**DNA polymerase (POLD1) in Sus scrofa**

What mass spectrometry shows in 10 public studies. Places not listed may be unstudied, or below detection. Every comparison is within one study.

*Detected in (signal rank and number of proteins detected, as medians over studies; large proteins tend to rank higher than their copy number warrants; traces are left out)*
granulosa cells  no. 570 of 3700 (2 studies, 380 to 760)
liver  no. 1900 of 5600 (1 study)
pancreatic ductal organoids  no. 2500 of 8300 (1 study)
pancreas  no. 2300 of 6000 (1 study)
ileum  no. 1900 of 3300 (1 study)
right atrium  no. 2600 of 5200 (1 study)
anterior pituitary cells  no. 2900 of 6400 (1 study)
endometrium  no. 3400 of 5100 (1 study)
right ventricle  no. 3500 of 5000 (1 study)
lung  no. 4200 of 6100 (1 study)